zgc:171679 – Neoverrucotoxin subunit alpha in Danio rerio

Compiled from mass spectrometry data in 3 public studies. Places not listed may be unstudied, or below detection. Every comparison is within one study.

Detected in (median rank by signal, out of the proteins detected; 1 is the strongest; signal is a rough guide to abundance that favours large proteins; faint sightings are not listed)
- embryo — no. 1500 of 3800 (1 study)
- larval trunk — no. 3900 of 6800 (1 study)
- PAC2 cells — no. 4400 of 6400 (1 study)

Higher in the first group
- day 18 (early stationary phase) vs day 7 (mid-exponential phase) — zebrafish PAC2 embryonic cell line cultured cells — 1.7x (n=3)